**Homo sapiens SCEL – Sciellin**

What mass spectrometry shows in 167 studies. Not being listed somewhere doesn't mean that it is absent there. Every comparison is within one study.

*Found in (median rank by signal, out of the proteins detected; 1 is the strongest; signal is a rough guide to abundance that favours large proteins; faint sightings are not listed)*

• uterine fluid | #62 of 2400 (1 study)
• buccal epithelial cells | #27 of 440 (1 study)
• ABC-1 cells | #96 of 3300 (1 study)
• renal proximal tubular epithelial cells | #150 of 7500 (1 study)
• renal proximal tubular epithelial cells (Homo sapiens with BK polyomavirus) | #150 of 7500 (1 study)
• RERF-LC-KJ cells | #110 of 3300 (1 study)
• esophagus | #130 of 2800 (6 studies, 53 to 1000)
• pancreatic stroma | #120 of 2000 (1 study)
• vagina (microbial community with Homo sapiens) | #60 of 520 (1 study)
• bronchial epithelial cells (Homo sapiens with Severe acute respiratory syndrome coronavirus 2) | #230 of 5400 (1 study)
• bronchial epithelial cells (Homo sapiens with Severe acute respiratory syndrome-related coronavirus) | #240 of 5400 (1 study)
• CaOV3 cells | #240 of 5000 (1 study)
• amnion | #170 of 2100 (1 study)
• cervix | #78 of 460 (1 study)
• esophageal epithelium | #200 of 2500 (1 study)
• HaCaT cells (Homo sapiens with Human alphaherpesvirus 1) | #330 of 5800 (1 study)
• organotypic epidermis | #380 of 6700 (1 study)
• low-grade serous ovarian carcinoma cell lines | #350 of 5500 (1 study)
• skin organoid epidermis | #440 of 7100 (1 study)
• epidermis | #200 of 1400 (4 studies, 58 to 420)
• luminal progenitor cells | #420 of 5800 (1 study)
• inner foreskin | #140 of 580 (1 study)
• epithelium overlying fibroblastic foci | #290 of 2500 (1 study)
• outer foreskin | #150 of 600 (1 study)
• SW1990 cells | #530 of 7000 (1 study)
• urothelial cells (Homo sapiens with BK polyomavirus) | #560 of 7500 (1 study)
• SU.86.86 cells | #580 of 7900 (1 study)
• saliva | #190 of 790 (5 studies, 98 to 540)
• gingival crevicular fluid (Homo sapiens with microbial community) | #360 of 2500 (1 study)
• testis | #340 of 2000 (1 study)
• urothelial cells | #680 of 7500 (1 study)
• cardiac organoids | #680 of 6600 (1 study)
• alveoli | #320 of 1400 (1 study)
• alveolar type 2 epithelial cells | #470 of 2600 (1 study)
• EGI-1 cells | #770 of 5800 (1 study)
• saliva (microbial community with Homo sapiens) | #360 of 1200 (2 studies, 190 to 540)
• NIH:OVCAR-3 cells | #740 of 4900 (1 study)
• dental plaque (microbial community with Homo sapiens) | #530 of 2500 (1 study)
• bronchial epithelial cells | #660 of 3700 (3 studies, 410 to 800)
• head and neck squamous cell carcinoma tumor | #1000 of 9200 (1 study)
• JHOC-5 cells | #950 of 6900 (2 studies, 340 to 1600)
• SNU-C5 cells (Homo sapiens with Escherichia coli) | #1100 of 9100 (1 study)
• H441 cells | #1000 of 7600 (3 studies, 290 to 1900)
• SNU-C5 cells | #1000 of 8000 (1 study)
• ocular surface | #470 of 1600 (1 study)
• ES-2 cells | #820 of 4800 (1 study)
• IGROV1 cells | #860 of 5200 (1 study)
• metastatic tumor | #560 of 2100 (1 study)
• N/TERT-1 keratinocytes | #1000 of 6900 (1 study)
• stratum corneum | #760 of 3500 (1 study)
• skin | #760 of 3400 (11 studies, middle half 620 to 1300)
• epidermis of skin equivalent | #860 of 3700 (1 study)
• tear fluid | #810 of 2700 (6 studies, 570 to 1500)
• gingiva | #590 of 1400 (1 study)
• lung | #1000 of 4000 (8 studies, middle half 670 to 1900)
• AGS cells | #1200 of 5300 (3 studies, 810 to 1400)
• HaCaT cells | #1500 of 7100 (4 studies, 350 to 3400)
• tear fluid and conjunctival cells | #580 of 1100 (1 study)
• urine | #870 of 2300 (5 studies, 180 to 1500)
• honeycomb cyst airway | #1100 of 3500 (1 study)
• kidney tubular epithelial cells | #1800 of 9200 (1 study)
• sputum | #930 of 2200 (2 studies, 210 to 1600)
• Capan-2 cells | #1400 of 4900 (1 study)
• tonsil | #1400 of 5000 (1 study)
• SQ20B cells | #1200 of 3200 (1 study)
• colon organoids | #1800 of 7400 (1 study)
• granulosa cells | #1700 of 5700 (1 study)
• KURAMOCHI cells | #1600 of 5100 (1 study)
• HPAC cells | #1100 of 2400 (3 studies, 630 to 1500)
• pancreatic cancer cell lines | #1400 of 3500 (1 study)
• MCF10A cells | #1900 of 6800 (4 studies, 390 to 2800)
• oral squamous cell carcinoma | #1600 of 4600 (1 study)
• metastatic pancreatic ductal adenocarcinoma tumor | #2000 of 7000 (1 study)
• amniotic fluid cells | #1000 of 1800 (3 studies, 450 to 1100)
• Caki-1 cells | #1500 of 3400 (1 study)
• small airway | #1400 of 2600 (1 study)
• PL45 cells | #1400 of 2500 (1 study)
• OVSAHO cells | #2000 of 5000 (1 study)
• melanoma | #2500 of 7300 (1 study)
• A2780 cells | #2400 of 6300 (2 studies, 960 to 3900)
• CFPAC-1 cells | #1500 of 2300 (1 study)
• A549-ACE2 cells (Homo sapiens with Severe acute respiratory syndrome coronavirus 2) | #2500 of 6300 (1 study)
• DLD-1 cells | #2500 of 6100 (2 studies, 1400 to 3600)
• OE19 cells | #1800 of 3200 (1 study)
• A549-ACE2 cells | #2600 of 6300 (1 study)
• thrombus | #1600 of 2300 (1 study)
• fibroblastic foci | #1700 of 2700 (1 study)
• lung adenocarcinoma cells | #2800 of 7100 (2 studies, 2300 to 3400)
• DU145 cells | #2700 of 6200 (2 studies, 1600 to 3800)
• HPAF-II cells | #2200 of 3800 (2 studies, 1700 to 2600)
• BxPC-3 cells | #2000 of 3300 (3 studies, 1600 to 2100)
• lung tumor | #2900 of 6600 (3 studies, 1900 to 4200)
• pancreatic cancer cells | #2800 of 6300 (1 study)
• bronchoalveolar lavage fluid | #2500 of 4600 (1 study)
• mammary epithelial and breast cancer cell lines | #2400 of 4300 (1 study)
• NCI-H1975 cells | #2100 of 3000 (1 study)
• NCI-H2030 cells | #3300 of 7900 (1 study)
• pancreatic duct-like organoids | #2500 of 4200 (1 study)
• choroid plexus organoids | #3300 of 6300 (1 study)
• sperm | #3300 of 5600 (2 studies, 700 to 5900)
• NCI-H292 cells | #3400 of 6000 (1 study)
• transplanted colon organoids | #3700 of 6700 (1 study)
• gastric cancer cell lines | #4000 of 7500 (1 study)
• lymphoma cell lines | #4500 of 9100 (1 study)
• EBC-1 cells | #4000 of 7100 (1 study)
• A549 cells (Homo sapiens with Influenza A virus) | #4800 of 8600 (1 study)
• cultured breast cell line | #4700 of 6900 (1 study)

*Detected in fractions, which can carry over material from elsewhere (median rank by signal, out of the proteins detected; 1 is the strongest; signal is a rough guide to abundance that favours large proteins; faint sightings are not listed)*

• skin, soluble ECM extract | #120 of 700 (1 study)
• MDA-MB-231 cells, mitochondria | #360 of 2100 (1 study)
• keratinocytes, integrin adhesion complexes | #380 of 1500 (1 study)
• bronchial epithelial cells, mucus | #640 of 4000 (1 study)
• nasal epithelial cells, mucus | #810 of 4000 (1 study)
• pancreatic cancer cell lines, cell surface | #800 of 3600 (1 study)

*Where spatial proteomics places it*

• nucleus (UniProt gives cytoplasm and membrane) | NCI-H1568 cells

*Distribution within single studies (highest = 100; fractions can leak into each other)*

• upper aerodigestive tract cancer cell lines 100, pancreas cancer cell lines 70, ovary cancer cell lines 50, esophagus cancer cell lines 40, down to central nervous system cancer cell lines 14
• ABC-1 cells 100, RERF-LC-KJ cells 83, PC-3 cells 19
• HCC1937 cells 100, HCC1954 cells 100, HCC70 cells 49, SK-BR-3 cells 29, down to LCC2 cells 18
• HT-29 cells 100, induced pluripotent stem cells 4, RKO cells 3
• SU.86.86 cells 100
• CAL-33 cells 100, SK-N-AS cells 10, HEK293T cells 7, Jurkat cells 7
• NCI-H2030 cells 100
• SW1990 cells 100, HPAC cells 25, Panc 10.05 cells 17, MIA PaCa-2 cells 1, down to PANC-1 cells 1
• CaOV3 cells 100, JHOC-5 cells 81, NIH:OVCAR-3 cells 36, ES-2 cells 34, down to OVSAHO cells 10

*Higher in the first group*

• gefitinib (48 h) vs untreated, both with BCL6 siRNA [human A431 epidermoid carcinoma cells]: 1.4× (n=3)
• about 26 weeks vs about 20 weeks of gestation [albumin-depleted amniotic fluid from pregnant women]: 1.8× (n=7)
• about 31-33 weeks vs about 20 weeks of gestation [albumin-depleted amniotic fluid from pregnant women]: 1.7× (n=7)
• DZNep vs vehicle, mock-infected [primary normal human bronchial epithelial cells (NHBE) grown in culture]: 1.6× (n=6)
• SARS-CoV infection vs mock, both vehicle-treated [primary normal human bronchial epithelial cells (NHBE) grown in culture]: 2.2× (n=6)
• SARS-CoV-2 infection vs mock, both vehicle-treated [primary normal human bronchial epithelial cells (NHBE) grown in culture]: 2.3× (n=6)
• neoplastic parenchyma vs histologically healthy acinar parenchyma [microdissected parenchymal regions of pancreas from pancreatic ductal adenocarcinoma patients]: 1.9× (n=9)
• day 17 of differentiation vs day 0 [human induced pluripotent stem cells differentiated into keratinocytes in culture]: quantified only in Day 17 (n=5)
• palbociclib (7 days) vs DMSO, in serum-containing medium [human MDA-MB-231 breast cancer cells]: 3.9× (n=2)
• palbociclib (7 days) vs DMSO, serum-free medium for the last 24 h [human MDA-MB-231 breast cancer cells]: 3.3× (n=3)
• CDS2 knockout vs control sgRNA [human NCI-H2030 lung cancer cells]: 1.7× (n=4)
• radioresistant OE33R vs parental radiosensitive OE33P [human OE33 oesophageal adenocarcinoma cells]: 1.9× (n=4)
• wheldone (1 µM, 24 h) vs DMSO [human OVCAR3 ovarian cancer cells]: 1.8× (n=3)
• 500 nM brequinar (7 days) vs DMSO [human PaTu-8902 pancreatic cancer cells]: 2.8× (n=3)
• 5 uM brequinar (7 days) vs DMSO [human PaTu-8902 pancreatic cancer cells]: 3.3× (n=3)
• 10-fold excess cysteine vs complete medium (24 h) [human SKBR3 cells]: 2.8× (n=3)
• hypoxia vs normoxia, both at pH 6.4 [human SW1222 colorectal cancer cells]: 3.1× (n=3)
• acidic pH 6.4 vs pH 7.4, both in hypoxia [human SW1222 colorectal cancer cells]: 4.1× (n=3)
• Sertoli cell only syndrome vs obstructive azoospermia with normal spermatogenesis [formalin-fixed paraffin-embedded testis biopsies from men with azoospermia]: 2.5× (n=9)

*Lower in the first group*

• 22Rv1 prostate cancer cells vs benign RWPE-1 cells, both in MEM [human 22Rv1 prostate cancer cells vs human RWPE-1 benign prostate epithelial cells]: 3.2× (n=3)
• oral squamous cell carcinoma vs normal-looking adjacent mucosa [buccal mucosa tissue of human patients]: quantified only in normal control (n=4)
• active eosinophilic esophagitis vs controls without active disease [esophageal biopsies from people]: 2.5× (n=15)
• Barrett's esophagus vs normal esophagus [esophageal biopsies from humans]: 9.7× (n=5)
• eosinophilic esophagitis vs healthy control [esophageal epithelial biopsies from adults]: 1.9× (n=10)
• gefitinib-resistant HCC827/GR vs parental HCC827 [human HCC827 lung adenocarcinoma cells]: quantified only in HCC827 parental (n=3)
• lesional psoriasis skin vs healthy control skin [laser-microdissected inner epidermis (excluding stratum corneum) of human skin biopsies]: 2.9× (n=8)
• passage 0 vs day 17 of differentiation [human induced pluripotent stem cells differentiated into keratinocytes in culture]: 2.9× (n=5)
• TGF-β for 48 h (samples labelled tgfb_2ug) vs untreated [primary human kidney proximal tubular epithelial cells (hTECs) expanded in culture]: 1.3× (n=3)
• LNCaP prostate cancer cells vs benign RWPE-1 cells, both in MEM [human LNCaP prostate cancer cells vs human RWPE-1 benign prostate epithelial cells]: quantified only in RWPE-1 MEM (n=3)
• idiopathic pulmonary fibrosis vs control [lung tissue biopsies from adult patients]: 3× (n=11)
• lung tumor vs normal tumor-adjacent tissue [lung tissue of non-small cell lung cancer patients]: 5.5× (n=25)
• squamous cell carcinoma vs adenocarcinoma [early-stage non-small cell lung cancer tumours]: 1.9× (n=32)
• large cell neuroendocrine carcinoma vs adenocarcinoma [early-stage non-small cell lung cancer tumours]: 2× (n=10)
• IFN-γ (24 h) vs no IFN-γ, both with negative control siRNA [human NCI-H1944 lung adenocarcinoma cells]: 2× (n=3)
• IFN-γ (48 h) vs no IFN-γ, both with negative control siRNA [human NCI-H1944 lung adenocarcinoma cells]: 3.1× (n=3)
• IFN-γ (24 h) vs no IFN-γ, both with PTP4A1 siRNA [human NCI-H1944 lung adenocarcinoma cells]: 2× (n=3)
• IFN-γ (48 h) vs no IFN-γ, both with PTP4A1 siRNA [human NCI-H1944 lung adenocarcinoma cells]: 3.2× (n=3)
• KSFM vs MEM culture medium in RWPE-1 cells [human RWPE-1 benign prostate epithelial cells]: 3.1× (n=3)
• 0.22 um filtration vs non-processed [stimulated whole saliva pooled from healthy adult volunteers]: quantified only in Non-processed (n=3)
• 2 days after wounding vs 1 day after wounding [full-thickness skin biopsies from leg wounds of healthy older adults]: 1.4× (n=14)
• 7 days after wounding vs 1 day after wounding [full-thickness skin biopsies from leg wounds of healthy older adults]: 1.9× (n=14)

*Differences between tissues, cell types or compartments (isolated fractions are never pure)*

• fibroblastic foci vs IPF alveoli [laser-capture microdissected formalin-fixed lung tissue from humans]: 12× lower (n=12)
• HT-29 cells vs iPSCs [Homo sapiens]: 23× higher (n=3)
• KURAMOCHI vs OVSAHO cells [Homo sapiens]: 1.6× higher (n=6)
• KURAMOCHI vs NIHOVCAR3 cells [Homo sapiens]: 2× lower (n=6)
• KURAMOCHI vs CAOV3 cells [Homo sapiens]: 6× lower (n=6)

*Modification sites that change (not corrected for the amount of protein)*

• S10 phosphorylation (O95171): MRTX1257 (72 h) vs DMSO [human NCI-H358 lung cancer cells]: 1.7× higher (n=4)
• S196 phosphorylation (O95171): MRTX1257 (72 h) vs DMSO [human SW837 colorectal cancer cells]: 1.9× higher (n=4)
• S196 phosphorylation (O95171): ETC-159 (56 h) vs vehicle [orthotopic xenograft tumours of human HPAF-II pancreatic cancer cells in NSG mice]: 4.1× higher (n=5)
• S199 phosphorylation (O95171): 10% serum (10 min) vs untreated [human HaCaT cells]: 4.6× lower (n=4)
• S200 phosphorylation (O95171): cisplatin for 24 h vs untreated, V5 control cells [human OVCAR5 ovarian cancer cells]: quantified only in V5 cisplatin 24h (n=4)
• S200 phosphorylation (O95171): cisplatin for 24 h vs untreated, V5-CT45 cells [human OVCAR5 ovarian cancer cells]: 12× higher (n=4)
• S272 phosphorylation (O95171): 10% serum (10 min) vs untreated [human HaCaT cells]: 2.8× higher (n=4)
• S289 phosphorylation (O95171): MRTX1257 (72 h) vs DMSO [human NCI-H358 lung cancer cells]: 1.3× higher (n=4)
• S289 phosphorylation (O95171): 10% serum (10 min) vs untreated [human ML-1 cells]: 1.8× lower (n=4)
• S289 phosphorylation (O95171): lapatinib (24 h) vs DMSO [human OE19 oesophageal adenocarcinoma cells]: 1.6× higher (n=3)
• S289 phosphorylation (O95171): cisplatin for 24 h vs untreated, V5 control cells [human OVCAR5 ovarian cancer cells]: quantified only in V5 untreated (n=4)
• S292 phosphorylation (O95171): MRTX1257 (24 h) vs DMSO [human NCI-H358 lung cancer cells]: 1.3× lower (n=4)
• S312 phosphorylation (O95171): MRTX1257 (24 h) vs DMSO [human NCI-H358 lung cancer cells]: 1.8× lower (n=4)
• S312 phosphorylation (O95171): MRTX1257 (72 h) vs DMSO [human NCI-H358 lung cancer cells]: 1.8× higher (n=4)
• S312 phosphorylation (O95171): cisplatin for 24 h vs untreated, V5 control cells [human OVCAR5 ovarian cancer cells]: 2.1× lower (n=4)
• S312 phosphorylation (O95171): cisplatin for 24 h vs untreated, V5-CT45 cells [human OVCAR5 ovarian cancer cells]: 1.9× lower (n=4)
• S347 phosphorylation (O95171): 10% serum (10 min) vs untreated [human DLD-1 cells]: 2.1× higher (n=4)
• S347 phosphorylation (O95171): MRTX1257 (24 h) vs DMSO [human NCI-H358 lung cancer cells]: 1.5× lower (n=4)
• S347 phosphorylation (O95171): 10% serum (10 min) vs untreated [human HaCaT cells]: 1.9× higher (n=4)
• S347 phosphorylation (O95171): cisplatin for 24 h vs untreated, V5 control cells [human OVCAR5 ovarian cancer cells]: 3.4× higher (n=4)
• S347 phosphorylation (O95171): cisplatin for 24 h vs untreated, V5-CT45 cells [human OVCAR5 ovarian cancer cells]: 1.9× higher (n=4)
• S347 phosphorylation (O95171): ETC-159 (56 h) vs vehicle [orthotopic xenograft tumours of human HPAF-II pancreatic cancer cells in NSG mice]: 1.9× higher (n=5)
• S389 phosphorylation (O95171): hypoxia and glucose deprivation vs normoxia and glucose-replete [human 5637 bladder cancer cells]: 3.2× higher (n=3)
• S389 phosphorylation (O95171): MRTX1257 (72 h) vs DMSO [human NCI-H358 lung cancer cells]: 1.6× higher (n=4)
• S389 phosphorylation (O95171): cisplatin for 24 h vs untreated, V5-CT45 cells [human OVCAR5 ovarian cancer cells]: 2.8× lower (n=4)
• S389 phosphorylation (O95171): MRTX1257 (72 h) vs DMSO [human SW837 colorectal cancer cells]: 1.5× higher (n=4)
• S389 phosphorylation (O95171): ETC-159 (56 h) vs vehicle [orthotopic xenograft tumours of human HPAF-II pancreatic cancer cells in NSG mice]: 2.3× higher (n=5)
• S475 phosphorylation (O95171): hypoxia and glucose deprivation vs normoxia and glucose-replete [human 5637 bladder cancer cells]: 1.6× lower (n=3)
• S475 phosphorylation (O95171): MRTX1257 (72 h) vs DMSO [human NCI-H358 lung cancer cells]: 1.7× higher (n=4)
• S475 phosphorylation (O95171): cisplatin for 24 h vs untreated, V5-CT45 cells [human OVCAR5 ovarian cancer cells]: 2.3× lower (n=4)
• S475 phosphorylation (O95171): MRTX1257 (72 h) vs DMSO [human SW837 colorectal cancer cells]: 1.6× higher (n=4)
• S524 phosphorylation (O95171): 10% serum (10 min) vs untreated [human DLD-1 cells]: 4.5× lower (n=4)
• S524 phosphorylation (O95171): 10% serum (10 min) vs untreated [human ML-1 cells]: 27× lower (n=4)
• S524 phosphorylation (O95171): lapatinib (24 h) vs DMSO [human OE19 oesophageal adenocarcinoma cells]: 2.5× lower (n=3)
• S68 phosphorylation (O95171): MRTX1257 (72 h) vs DMSO [human NCI-H358 lung cancer cells]: 1.5× higher (n=4)
• S68 phosphorylation (O95171): cisplatin for 24 h vs untreated, V5-CT45 cells [human OVCAR5 ovarian cancer cells]: 4.2× lower (n=4)
• S68 phosphorylation (O95171): MRTX1257 (72 h) vs DMSO [human SW837 colorectal cancer cells]: 1.4× higher (n=4)
• S91 phosphorylation (O95171): MRTX1257 (72 h) vs DMSO [human NCI-H358 lung cancer cells]: 1.7× higher (n=4)
• S91 phosphorylation (O95171): cisplatin for 24 h vs untreated, V5-CT45 cells [human OVCAR5 ovarian cancer cells]: 1.9× lower (n=4)
• T112 phosphorylation (O95171): MRTX1257 (24 h) vs DMSO [human NCI-H358 lung cancer cells]: 1.3× lower (n=4)
• T154 phosphorylation (O95171): MRTX1257 (24 h) vs DMSO [human NCI-H358 lung cancer cells]: 1.4× lower (n=4)
• T397 phosphorylation (O95171): MRTX1257 (72 h) vs DMSO [human NCI-H358 lung cancer cells]: 2.6× higher (n=4)
• T397 phosphorylation (O95171): lapatinib (24 h) vs DMSO [human OE19 oesophageal adenocarcinoma cells]: 1.9× higher (n=3)
• T437 phosphorylation (O95171): MRTX1257 (24 h) vs DMSO [human NCI-H358 lung cancer cells]: 1.4× lower (n=4)